# MED17 Mediator of RNA polymerase II transcription subunit 17, Macaca mulatta [F7GST6]

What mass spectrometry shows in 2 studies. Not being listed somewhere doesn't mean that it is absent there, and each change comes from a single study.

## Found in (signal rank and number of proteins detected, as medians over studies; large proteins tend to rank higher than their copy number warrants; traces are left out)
• duodenum — #880 of 5900 (1 study)
• seminal plasma — #620 of 1600 (1 study)
• ovary — #2000 of 4400 (1 study)
• thymus — #3500 of 6800 (1 study)